Proteome of pig pancreatic ductal organoids derived from embryonic pancreas (rows 1–435 of 8274)

Ductal organoids were established from the pancreas of domestic pig embryos and expanded in basement-membrane domes. Live cells were then sorted and analysed by label-free DIA-PASEF proteomics. Porcine ductal organoids are proposed as a readily available model of pancreatic duct and progenitor biology and for drug-toxicity screening.

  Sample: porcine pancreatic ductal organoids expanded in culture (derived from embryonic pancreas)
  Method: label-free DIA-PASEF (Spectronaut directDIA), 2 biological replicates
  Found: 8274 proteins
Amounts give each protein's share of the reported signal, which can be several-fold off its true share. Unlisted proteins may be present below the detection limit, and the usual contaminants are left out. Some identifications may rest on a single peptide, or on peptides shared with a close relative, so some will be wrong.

KRT19 (Keratin, type I cytoskeletal 19): 1.1%; ACTB (Actin, cytoplasmic 1): 0.94%; P62802 (Histone H4): 0.83%; H2AC12 (Histone H2A): 0.74%; S100A6 (Protein S100-A6): 0.7%; RPS27A (Ubiquitin carboxyl extension protein 80): 0.64%; S100A16 (EF-hand domain-containing protein): 0.63%; H3-3A (Histone H3.3): 0.62%; TUBA1B (Tubulin alpha-1B chain): 0.62%; EEF1A1 (Tr-type G domain-containing protein): 0.61%; PPIA (Peptidyl-prolyl cis-trans isomerase A): 0.53%; KRT8 (IF rod domain-containing protein): 0.51%; GAPDH (Glyceraldehyde-3-phosphate dehydrogenase): 0.5%; YWHAB (14-3-3 protein beta/alpha): 0.5%; KRT7 (Keratin, type II cytoskeletal 7): 0.47%; VIM (Vimentin): 0.46%; PKM (Multifunctional fusion protein): 0.44%; AHNAK (AHNAK nucleoprotein): 0.41%; ANXA2 (Annexin A2): 0.41%; HSPA1B (Heat shock 70 kDa protein 1B): 0.4%; ATP5F1B (ATP synthase subunit beta): 0.4%; ATP5F1A (ATP synthase F(1) complex subunit alpha, mitochondrial): 0.38%; KRT18 (Keratin 18): 0.36%; ALDOA (Fructose-bisphosphate aldolase): 0.35%; PRDX1 (Peroxiredoxin-1): 0.35%; HSPA8 (Heat shock protein family A (Hsp70) member 8): 0.34%.
P02554 (Tubulin beta chain): 0.34%; ENO1 (Alpha-enolase): 0.33%; HSP90AB1 (Heat shock protein HSP 90-beta): 0.33%; YWHAZ (14-3-3 protein zeta/delta): 0.32%; LDHB (L-lactate dehydrogenase B chain): 0.32%; PRDX2 (Peroxiredoxin-2): 0.32%; SLC25A5 (ADP/ATP translocase): 0.3%; ANXA1 (Annexin A1): 0.3%; TXN (Thioredoxin): 0.29%; CFL1 (Cofilin-1): 0.29%; PGK1 (Phosphoglycerate kinase 1): 0.27%; LMNA (Prelamin-A/C): 0.26%; LDHA (L-lactate dehydrogenase A chain): 0.25%; HNRNPK (Heterogeneous nuclear ribonucleoprotein K): 0.25%; TKT (Transketolase): 0.25%; NME2 (Nucleoside diphosphate kinase B): 0.24%; NPM1 (Nucleophosmin): 0.24%; NCL (Nucleolin): 0.24%; RDX (Radixin): 0.23%; ALDH1A1 (aldehyde dehydrogenase (NAD(+))): 0.22%; PFN1 (Profilin): 0.22%; TUBB (Tubulin beta chain): 0.22%; HSPE1 (10 kDa heat shock protein, mitochondrial): 0.21%; Q29550 (Liver carboxylesterase): 0.21%; S100A10 (Protein S100-A10): 0.2%; TPI1 (Triosephosphate isomerase): 0.2%.
ACTBL2 (Actin beta like 2): 0.2%; RAN (GTP-binding nuclear protein Ran): 0.2%; FABP5 (Fatty acid-binding protein 5): 0.2%; P4HB (Protein disulfide-isomerase): 0.2%; TMSB10 (Thymosin beta-10): 0.2%; ANXA5 (Annexin): 0.19%; PDIA3 (Protein disulfide-isomerase): 0.19%; HNRNPA1 (Heterogeneous nuclear ribonucleoprotein A1): 0.19%; HSPD1 (60 kDa heat shock protein, mitochondrial): 0.19%; RPSA (Small ribosomal subunit protein uS2): 0.19%; MIF (Macrophage migration inhibitory factor): 0.19%; CALR (Calreticulin): 0.19%; ACTN4 (Alpha-actinin-4): 0.19%; CKB (Creatine kinase B-type): 0.19%; HSP90AA1 (Heat shock protein HSP 90-alpha): 0.19%; RPS19 (Small ribosomal subunit protein eS19): 0.18%; PGAM1 (Phosphoglycerate mutase): 0.18%; PLEC (Plectin): 0.18%; EEF2 (Eukaryotic translation elongation factor 2): 0.18%; EIF5A (Eukaryotic translation initiation factor 5A-1): 0.18%; MDH1 (Malate dehydrogenase, cytoplasmic): 0.18%; RPLP2 (Large ribosomal subunit protein P2): 0.18%; RPS25 (40S ribosomal protein S25): 0.18%; VDAC2 (Non-selective voltage-gated ion channel VDAC2): 0.18%; RPLP0 (Large ribosomal subunit protein uL10): 0.18%; RPL6 (Large ribosomal subunit protein eL6): 0.17%.
HNRNPA2B1 (Heterogeneous nuclear ribonucleoproteins A2/B1): 0.17%; MDH2 (Malate dehydrogenase, mitochondrial): 0.17%; FASN (Fatty acid synthase): 0.17%; RPS3 (Small ribosomal subunit protein uS3): 0.17%; HNRNPU (Heterogeneous nuclear ribonucleoprotein U): 0.17%; RPS8 (40S ribosomal protein S8): 0.16%; RPS9 (Small ribosomal subunit protein uS4): 0.16%; RAB1B (Ras-related protein Rab-1B): 0.16%; MYH9 (Myosin-9): 0.16%; HSPB1 (Heat shock protein beta-1): 0.16%; HSP90B1 (Endoplasmin): 0.16%; RPL12 (Large ribosomal subunit protein uL11): 0.16%; TRAP1 (TNF receptor associated protein 1): 0.15%; RPS18 (Small ribosomal subunit protein uS13): 0.15%; EZR (Ezrin): 0.15%; FLNB (Filamin B): 0.15%; HSPA9 (Stress-70 protein, mitochondrial): 0.15%; MYL6 (Myosin light polypeptide 6): 0.15%; RPL18 (Large ribosomal subunit protein eL18): 0.15%; PPL (Periplakin): 0.15%; H2AZ2 (Histone H2A): 0.15%; TUBB4B (Tubulin beta 4B class IVb): 0.15%; EIF4A1 (ATP-dependent RNA helicase): 0.14%; TPM1 (Tropomyosin alpha-1 chain): 0.14%; RPS7 (40S ribosomal protein S7): 0.14%; RACK1 (Small ribosomal subunit protein RACK1): 0.14%.
S100A11 (Protein S100-A11): 0.14%; PCBP1 (Poly(rC) binding protein 1): 0.14%; CTSD (Cathepsin D): 0.14%; HSPA5 (Endoplasmic reticulum chaperone BiP): 0.14%; COTL1 (Coactosin like F-actin binding protein 1): 0.14%; RPS3A (Small ribosomal subunit protein eS1): 0.14%; HNRNPM (Heteroous nuclear ribonucleoprotein M): 0.14%; RPS4X (40S ribosomal protein S4): 0.13%; PEBP1 (Phosphatidylethanolamine-binding protein 1): 0.13%; FLNA (Filamin A): 0.13%; RPS6 (40S ribosomal protein S6): 0.13%; GSTP1 (Glutathione S-transferase P): 0.13%; ARF1 (ADP-ribosylation factor 1): 0.13%; RPL26L1 (60S ribosomal protein L26-like 1 isoform X1): 0.13%; AGR2 (Anterior gradient 2, protein disulphide isomerase family member): 0.13%; HNRNPH1 (Heterogeneous nuclear ribonucleoprotein H1): 0.13%; CCT8 (T-complex protein 1 subunit theta): 0.13%; RPS20 (Small ribosomal subunit protein uS10): 0.13%; RPL7 (Large ribosomal subunit protein uL30): 0.13%; PCBP2 (Poly(rC) binding protein 2): 0.13%; ACTG1 (Actin gamma 1): 0.13%; GSN (Gelsolin): 0.12%; EEF1B2 (Elongation factor 1-beta): 0.12%; DDX17 (RNA helicase): 0.12%; RPS10 (Ribosomal protein S10): 0.12%; RPS28 (Small ribosomal subunit protein eS28): 0.12%.
GOT2 (Aspartate aminotransferase, mitochondrial): 0.12%; PHB1 (Prohibitin): 0.12%; RPL23A (Ribosomal protein L23a): 0.12%; PRDX3 (Thioredoxin-dependent peroxide reductase, mitochondrial): 0.12%; RPL31 (Large ribosomal subunit protein eL31): 0.12%; ALDOC (Fructose-bisphosphate aldolase): 0.12%; CLTC (Clathrin heavy chain): 0.12%; RPS16 (Small ribosomal subunit protein uS9): 0.12%; TAGLN2 (Transgelin): 0.12%; RPL27 (Large ribosomal subunit protein eL27): 0.12%; VCP (Transitional endoplasmic reticulum ATPase): 0.12%; HNRNPC (RRM domain-containing protein): 0.12%; RPL22 (Large ribosomal subunit protein eL22): 0.12%; EEF1G (Elongation factor 1-gamma): 0.12%; SFN (14-3-3 domain-containing protein): 0.11%; RAB11B (Ras-related protein Rab-11B): 0.11%; VDAC1 (Non-selective voltage-gated ion channel VDAC1): 0.11%; HNRNPR (Heterogeneous nuclear ribonucleoprotein R): 0.11%; RPL17 (Large ribosomal subunit protein uL22): 0.11%; RPS12 (Small ribosomal subunit protein eS12): 0.11%; PRDX6 (Peroxiredoxin-6): 0.11%; ARHGDIA (Rho GDP-dissociation inhibitor 1): 0.11%; RPS15A (Small ribosomal subunit protein uS8): 0.11%; HMGA1 (High mobility group protein HMG-I/HMG-Y): 0.11%; PPIB (Peptidyl-prolyl cis-trans isomerase): 0.11%; TSGA10 (Testis specific 10): 0.11%.
SOD1 (Superoxide dismutase [Cu-Zn]): 0.11%; GPI (Glucose-6-phosphate isomerase): 0.11%; NONO (Non-POU domain containing octamer binding): 0.11%; RPS2 (Small ribosomal subunit protein uS5): 0.11%; TUFM (Elongation factor Tu): 0.11%; PDIA6 (Protein disulfide-isomerase A6): 0.1%; RPL10A (Large ribosomal subunit protein uL1): 0.1%; RPS11 (Small ribosomal subunit protein uS17): 0.1%; STIP1 (Stress-induced-phosphoprotein 1): 0.1%; GNB1 (Guanine nucleotide-binding protein G(I)/G(S)/G(T) subunit beta-1): 0.1%; PLS3 (Plastin-3): 0.1%; ACTA1 (Actin, alpha skeletal muscle): 0.1%; ILF3 (Interleukin enhancer binding factor 3): 0.1%; DYNLL1 (Dynein light chain): 0.1%; COX4I1 (Cytochrome c oxidase subunit 4 isoform 1, mitochondrial): 0.1%; PDLIM1 (PDZ and LIM domain 1): 0.1%; MYL12B (Myosin light chain 12B): 0.1%; YWHAQ (Tyrosine 3-monooxygenase/tryptophan 5-monooxygenase activation protein theta): 0.099%; UGT1A6 (glucuronosyltransferase): 0.099%; HNRNPDL (Heterogeneous nuclear ribonucleoprotein D-like isoform a): 0.098%; RPL14 (Large ribosomal subunit protein eL14): 0.098%; PARK7 (protein deglycase): 0.097%; MYH10 (Myosin heavy chain 10): 0.097%; CCT6A (T-complex protein 1 subunit zeta): 0.097%; PRXL2A (Peroxiredoxin-like 2A): 0.097%; ACTN1 (Alpha-actinin-1): 0.097%.
ATP5MG (ATP synthase subunit): 0.096%; RNH1 (Ribonuclease inhibitor): 0.095%; HNRNPA3 (Heterogeneous nuclear ribonucleoprotein A3): 0.095%; TPM4 (Tropomyosin alpha-4 chain): 0.095%; CCT2 (T-complex protein 1 subunit beta): 0.095%; ACTN2 (Actinin alpha 2): 0.094%; LMNB2 (Lamin B2): 0.094%; RPS26 (Small ribosomal subunit protein eS26): 0.093%; GDI2 (Rab GDP dissociation inhibitor beta): 0.093%; CS (Citrate synthase, mitochondrial): 0.093%; RPL11 (Large ribosomal subunit protein uL5): 0.092%; PHGDH (D-3-phosphoglycerate dehydrogenase): 0.092%; ITGA6 (Integrin subunit alpha 6): 0.091%; SLC25A6 (ADP/ATP translocase 3): 0.091%; CCT4 (T-complex protein 1 subunit delta): 0.09%; COX5B (Cytochrome c oxidase subunit 5B, mitochondrial): 0.089%; C1QBP (Complement component 1 Q subcomponent-binding protein, mitochondrial): 0.089%; SRSF3 (Serine and arginine rich splicing factor 3): 0.089%; ATP1A2 (Sodium/potassium-transporting ATPase subunit alpha-2): 0.089%; RPS5 (Ribosomal protein S5): 0.089%; RPL9 (Large ribosomal subunit protein uL6): 0.088%; ATP1A1 (Sodium/potassium-transporting ATPase subunit alpha-1): 0.088%; SNRPD3 (Small nuclear ribonucleoprotein Sm D3): 0.086%; CAPZA1 (F-actin-capping protein subunit alpha-1): 0.086%; RPL13 (60S ribosomal protein L13): 0.086%; PHB2 (Prohibitin): 0.085%.
ANXA4 (Annexin A4): 0.085%; HNRNPF (Heterogeneous nuclear ribonucleoprotein F): 0.085%; PSME1 (Proteasome activator complex subunit 1): 0.085%; DHX9 (RNA helicase): 0.085%; EEF1D (Elongation factor 1-delta): 0.084%; RPL36 (60S ribosomal protein L36): 0.084%; RHOA (Transforming protein RhoA): 0.084%; LMNB1 (Lamin B1): 0.084%; HNRNPD (Heterogeneous nuclear ribonucleoprotein D): 0.084%; ACTR3 (Actin-related protein 3): 0.084%; RPL35 (Large ribosomal subunit protein uL29): 0.083%; TCP1 (T-complex protein 1 subunit alpha): 0.083%; NDRG1 (Protein NDRG1): 0.083%; HNRNPAB (Heterogeneous nuclear ribonucleoprotein A/B): 0.082%; ATP5PD (ATP synthase subunit d, mitochondrial): 0.082%; ACO2 (Aconitate hydratase, mitochondrial): 0.082%; TPM3 (Tropomyosin alpha-3 chain): 0.08%; PTMA (Prothymosin alpha): 0.08%; CANX (Calnexin): 0.08%; GSTO1 (Glutathione S-transferase omega-1): 0.08%; RPL23 (Large ribosomal subunit protein uL14): 0.08%; H2AX (Histone H2A): 0.08%; KIDINS220 (Kinase D interacting substrate 220): 0.08%; ITGB4 (Integrin beta): 0.08%; HMGB1 (High mobility group protein B1): 0.079%; CKAP4 (Cytoskeleton-associated protein 4): 0.079%.
PA2G4 (Proliferation-associated 2G4, 38kDa): 0.079%; RAP1A (small monomeric GTPase): 0.079%; TAF15 (Taf15): 0.079%; RPL38 (Large ribosomal subunit protein eL38): 0.078%; ATP5F1C (ATP synthase subunit gamma): 0.078%; WDR1 (WD repeat domain 1): 0.078%; SRSF1 (Serine/arginine-rich splicing factor 1): 0.077%; RAB7A (Ras-related protein Rab-7a): 0.076%; IQGAP1 (IQ motif containing GTPase activating protein 1): 0.076%; PDIA4 (Protein disulfide-isomerase): 0.076%; KPNB1 (Importin subunit beta-1): 0.076%; RPS13 (Small ribosomal subunit protein uS15): 0.076%; DBI (Acyl-CoA-binding protein): 0.075%; FKBP4 (peptidylprolyl isomerase): 0.075%; G6PD (Glucose-6-phosphate 1-dehydrogenase): 0.074%; SLC25A3 (Solute carrier family 25 member 3): 0.074%; RPL3 (Large ribosomal subunit protein uL3): 0.073%; MT-CO2 (Cytochrome c oxidase subunit 2): 0.073%; SYNCRIP (Synaptotagmin binding cytoplasmic RNA interacting protein): 0.072%; TUBA4A (Tubulin alpha-4A chain): 0.072%; CLIC1 (Chloride intracellular channel protein 1): 0.072%; IDH2 (Isocitrate dehydrogenase [NADP], mitochondrial): 0.072%; FAU (Small ribosomal subunit protein eS30): 0.072%; PTBP1 (Polypyrimidine tract-binding protein 1): 0.072%; RPL24 (Large ribosomal subunit protein eL24): 0.071%; ST13 (ST13 Hsp70 interacting protein): 0.071%.
ASNS (Asparagine synthetase [glutamine-hydrolyzing]): 0.071%; DSP (Desmoplakin): 0.071%; AHCY (Adenosylhomocysteinase): 0.071%; SET (Protein SET): 0.071%; PRDX4 (thioredoxin-dependent peroxiredoxin): 0.071%; TMSB4 (Thymosin beta-4): 0.07%; NAP1L1 (Nucleosome assembly protein 1 like 1): 0.07%; MATR3 (Matrin 3): 0.069%; RPL10 (Large ribosomal subunit protein uL16): 0.069%; AS3MT (Arsenite methyltransferase): 0.069%; CDC42 (Cell division control protein 42 homolog): 0.068%; MECR (RRM domain-containing protein): 0.068%; MACROH2A1 (Core histone macro-H2A): 0.068%; ERP29 (Endoplasmic reticulum resident protein 29): 0.068%; HMGN1 (High mobility group nucleosome binding domain 1): 0.068%; TMED10 (Transmembrane emp24 domain-containing protein 10): 0.068%; ACAT2 (Acetyl-CoA acetyltransferase 2): 0.068%; RPN1 (Dolichyl-diphosphooligosaccharide--protein glycosyltransferase subunit 1): 0.068%; RPS27L (40S ribosomal protein S27): 0.068%; CAPG (Capping actin protein, gelsolin like): 0.068%; ALDH9A1 (4-trimethylaminobutyraldehyde dehydrogenase): 0.068%; RAB6B (RAB6B, member RAS onco family): 0.068%; SFPQ (Splicing factor proline and glutamine rich): 0.067%; SSB (Lupus La protein): 0.067%; BANF1 (Barrier-to-autointegration factor): 0.067%; RBBP7 (Histone-binding protein RBBP7): 0.066%.
ECHS1 (Enoyl-CoA hydratase, mitochondrial): 0.066%; ELAVL1 (ELAV-like protein): 0.066%; ANP32A (Acidic leucine-rich nuclear phosphoprotein 32 family member): 0.065%; LMLN (Leishmanolysin-like peptidase): 0.065%; ATP2A2 (Sarcoplasmic/endoplasmic reticulum calcium ATPase 2): 0.065%; PSMA5 (Proteasome subunit alpha type): 0.065%; CCT5 (T-complex protein 1 subunit epsilon): 0.065%; PTGES3 (Prostaglandin E synthase 3): 0.064%; GLUD1 (Glutamate dehydrogenase 1, mitochondrial): 0.064%; BASP1 (Brain acid soluble protein 1): 0.064%; RANBP1 (RAN binding protein 1): 0.064%; LASP1 (LIM and SH3 domain protein 1): 0.064%; SRSF2 (Serine/arginine-rich splicing factor 2): 0.064%; ZCCHC10 (Zinc finger CCHC-type containing 10): 0.064%; USP5 (ubiquitinyl hydrolase 1): 0.063%; DDX3X (RNA helicase): 0.063%; ETFA (Electron transfer flavoprotein subunit alpha): 0.063%; CLTA (Clathrin light chain): 0.063%; ITGB1 (Integrin beta-1): 0.062%; RBMX (RNA-binding motif protein, X chromosome): 0.062%; HNRNPL (Heterogeneous nuclear ribonucleoprotein L): 0.062%; SAR1B (Small COPII coat GTPase SAR1B): 0.061%; CAPZB (F-actin-capping protein subunit beta): 0.061%; DDX39A (RNA helicase): 0.061%; DLAT (Acetyltransferase component of pyruvate dehydrogenase complex): 0.061%; LGALS3 (Galectin): 0.061%.
EFTUD2 (116 kDa U5 small nuclear ribonucleoprotein component): 0.061%; ATP2A3 (Sarcoplasmic/endoplasmic reticulum calcium ATPase 3): 0.061%; TALDO1 (Transaldolase): 0.061%; NACA (NAC-A/B domain-containing protein): 0.06%; PABPC1 (Polyadenylate-binding protein): 0.06%; FSCN1 (Fascin domain-containing protein): 0.06%; COX5A (Cytochrome c oxidase subunit 5A, mitochondrial): 0.06%; U2AF2 (Splicing factor U2AF subunit): 0.06%; ATP5ME (ATP synthase F(0) complex subunit e, mitochondrial): 0.06%; Jup (Junction plakoglobin): 0.06%; SERPINB10 (Serpin B10): 0.059%; HADHB (Trifunctional enzyme subunit beta, mitochondrial): 0.059%; CEP290 (Centrosomal protein 290): 0.059%; NASP (Nuclear autoantigenic sperm protein): 0.059%; RAPSN (Receptor associated protein of the synapse): 0.058%; CCT7 (T-complex protein 1 subunit eta): 0.058%; RPN2 (Dolichyl-diphosphooligosaccharide--protein glycosyltransferase subunit 2): 0.058%; HSPA1A (Heat shock 70 kDa protein 1A): 0.058%; RAB5B (Cyclin dependent kinase 2): 0.058%; ERH (Enhancer of rudimentary homolog): 0.058%; LRRC59 (Leucine rich repeat containing 59): 0.058%; KHSRP (KH-type splicing regulatory protein): 0.058%; ACSL4 (long-chain-fatty-acid--CoA ligase): 0.057%; HDGF (Heparin binding growth factor): 0.057%; GANAB (Neutral alpha-glucosidase AB): 0.057%; ATP5PO (ATP synthase peripheral stalk subunit OSCP, mitochondrial): 0.057%.
RPL34 (Large ribosomal subunit protein eL34): 0.057%; CTNND1 (Catenin delta 1): 0.057%; SDHB (Succinate dehydrogenase [ubiquinone] iron-sulfur subunit, mitochondrial): 0.057%; ETFB (Electron transfer flavoprotein subunit beta): 0.057%; RUVBL1 (RuvB-like helicase): 0.056%; LAMP1 (Lysosomal associated membrane protein 1): 0.056%; HK1 (hexokinase): 0.056%; CTNNA1 (Catenin alpha 1): 0.056%; SERBP1 (Plasminogen activator inhibitor 1 RNA-binding protein isoform 1): 0.056%; DDX1 (ATP-dependent RNA helicase): 0.056%; RPL28 (Large ribosomal subunit protein eL28): 0.056%; PDHB (Pyruvate dehydrogenase E1 component subunit beta): 0.055%; PSMA4 (Proteasome subunit alpha type): 0.055%; PGRMC1 (Membrane-associated progesterone receptor component 1): 0.055%; ANXA11 (Annexin): 0.055%; TMED9 (Transmembrane p24 trafficking protein 9): 0.055%; ANXA6 (Annexin): 0.055%; UBA1 (E1 ubiquitin-activating enzyme): 0.055%; DLST (Dihydrolipoyllysine-residue succinyltransferase component of 2-oxoglutarate dehydrogenase complex, mitochondrial): 0.055%; HADH (Hydroxyacyl-coenzyme A dehydrogenase, mitochondrial): 0.054%; FH (Fumarate hydratase, mitochondrial): 0.054%; CRABP2 (Cellular retinoic acid-binding protein 2): 0.054%; VAT1 (Vesicle amine transport 1): 0.054%; ESD (S-formylglutathione hydrolase): 0.054%; PSME2 (Proteasome activator complex subunit 2): 0.054%; RAC3 (Rac family small GTPase 3): 0.054%.
PRKCSH (Glucosidase II subunit beta): 0.054%; LCP1 (Lymphocyte cytosolic protein 1): 0.054%; RPS17 (Small ribosomal subunit protein eS17): 0.053%; RPS23 (Small ribosomal subunit protein uS12): 0.053%; ILF2 (Interleukin enhancer binding factor 2): 0.053%; PPA1 (Inorganic pyrophosphatase): 0.053%; ATP1B1 (Sodium/potassium-transporting ATPase subunit beta-1): 0.053%; HSD17B12 (Very-long-chain 3-oxoacyl-CoA reductase): 0.053%; RPL8 (Large ribosomal subunit protein uL2): 0.053%; PSMB1 (Proteasome subunit beta): 0.053%; RPL15 (Large ribosomal subunit protein eL15): 0.053%; CKMT1 (Creatine kinase U-type, mitochondrial): 0.053%; EIF4G1 (Eukaryotic translation initiation factor 4 gamma 1): 0.053%; RTN4 (Reticulon): 0.052%; CP (Ceruloplasmin): 0.052%; TST (Sulfurtransferase): 0.052%; DDOST (Dolichyl-diphosphooligosaccharide--protein glycosyltransferase 48 kDa subunit): 0.052%; ANXA7 (Annexin): 0.051%; PGAM2 (Phosphoglycerate mutase): 0.051%; RPS21 (Small ribosomal subunit protein eS21): 0.051%; PSAT1 (Phosphoserine aminotransferase): 0.051%; EIF4H (Eukaryotic translation initiation factor 4H): 0.051%; KHDRBS1 (KH RNA binding domain containing, signal transduction associated 1): 0.051%; CMPK1 (UMP-CMP kinase): 0.051%; CAPNS1 (Calpain small subunit 1): 0.051%; DARS1 (Aspartate--tRNA ligase, cytoplasmic): 0.051%.
COX7C (Cytochrome c oxidase subunit 7C, mitochondrial): 0.05%; ARPC4 (Actin related protein 2/3 complex subunit 4): 0.05%; VAPA (Vesicle-associated membrane protein-associated protein A): 0.05%; RPL29 (Large ribosomal subunit protein eL29): 0.05%; COX6C (Cytochrome c oxidase subunit 6C): 0.05%; SSR1 (Translocon-associated protein subunit alpha): 0.05%; FUBP1 (Far upstream element binding protein 1): 0.05%; RARS1 (Arginine--tRNA ligase, cytoplasmic): 0.05%; ACO1 (Cytoplasmic aconitate hydratase): 0.05%; RANBP2 (RAN binding protein 2): 0.05%; AKR1C8 (Aldo-keto reductase family 1 member C8): 0.049%; AK2 (Adenylate kinase 2): 0.049%; ITGA3 (Integrin subunit alpha 3): 0.049%; TTLL12 (Tubulin tyrosine ligase like 12): 0.049%; OSTC (Oligosaccharyltransferase complex subunit): 0.049%; HSPA6 (Heat shock 70 kDa protein 6): 0.049%; PRDX5 (Peroxiredoxin-5): 0.049%; RPL7A (Large ribosomal subunit protein eL8): 0.049%; ALDH1A2 (Retinal dehydrogenase 2): 0.048%; SARS1 (serine--tRNA ligase): 0.048%; RPL21 (Large ribosomal subunit protein eL21): 0.048%; SEPTIN2 (Septin-2): 0.048%; NQO1 (NAD(P)H dehydrogenase [quinone] 1): 0.048%; SLC25A24 (Solute carrier family 25 member 24): 0.048%; NIBAN2 (Niban apoptosis regulator 2): 0.048%; ATOX1 (Copper transport protein ATOX1): 0.048%.
ATIC (Bifunctional purine biosynthesis protein ATIC): 0.048%; SPTAN1 (Spectrin alpha, non-erythrocytic 1): 0.048%; YBX1 (Y-box binding protein 1): 0.047%; COX7A2 (Cytochrome c oxidase subunit 7A2, mitochondrial): 0.047%; NUDC (Nuclear migration protein nudC): 0.047%; PPP1CA (Serine/threonine-protein phosphatase): 0.047%; PSMA1 (Proteasome subunit alpha type): 0.047%; RPL30 (Large ribosomal subunit protein eL30): 0.047%; DDX5 (Probable ATP-dependent RNA helicase DDX5): 0.047%; SNRPA (U1 small nuclear ribonucleoprotein A): 0.047%; ARPC2 (Arp2/3 complex 34 kDa subunit): 0.047%; CBR3 (Carbonyl reductase (NADPH)): 0.047%; TPD52L2 (TPD52 like 2): 0.046%; TRA2B (Transformer-2 protein homolog beta): 0.046%; PPP2R1A (Serine/threonine-protein phosphatase 2A 65 kDa regulatory subunit A alpha isoform): 0.046%; RPS15 (Small ribosomal subunit protein uS19): 0.046%; PSMA2 (Proteasome 20S subunit alpha 2): 0.046%; MTHFD1 (C-1-tetrahydrofolate synthase, cytoplasmic): 0.045%; PDHA1 (Pyruvate dehydrogenase E1 component subunit alpha, somatic form, mitochondrial): 0.045%.

Duct-type keratins 19, 7, 8 and 18 rank among the most abundant proteins, alongside S100A6, actin, tubulin, histones and glycolytic enzymes typical of proliferating epithelial cultures. Vimentin is also prominent. The embryonic stage refers only to the donor tissue; the cells were expanded in culture before measurement.